Outer envelope pore protein 24A chloroplastic (LOC100382679) in Zea mays

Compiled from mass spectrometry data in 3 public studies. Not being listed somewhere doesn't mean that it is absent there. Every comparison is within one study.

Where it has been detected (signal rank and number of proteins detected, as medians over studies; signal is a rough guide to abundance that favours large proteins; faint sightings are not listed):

  leaf — no. 730 of 1400 (2 studies, 450 to 1000)
  root — no. 1300 of 3100 (2 studies, 700 to 1900)

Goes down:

  PEG osmotic stress vs control in sensitive line — leaves of popcorn maize seedlings of the osmotic-sensitive inbred line 1877-3 — 2.7-fold (n=3)